fgd (F420-dependent glucose-6-phosphate dehydrogenase), Mycolicibacterium smegmatis [A0QQJ4]

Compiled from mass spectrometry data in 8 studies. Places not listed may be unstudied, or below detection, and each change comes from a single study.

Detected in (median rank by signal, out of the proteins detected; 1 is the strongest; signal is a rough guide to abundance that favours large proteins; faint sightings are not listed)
• cultured cells: #90 of 2800 (7 studies, 69 to 280)

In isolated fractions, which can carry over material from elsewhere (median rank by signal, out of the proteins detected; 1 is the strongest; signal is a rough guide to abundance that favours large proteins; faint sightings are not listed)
• cultured cells, soluble fraction: #93 of 1600 (1 study)
• cultured cells, ribosomes: #290 of 3100 (1 study)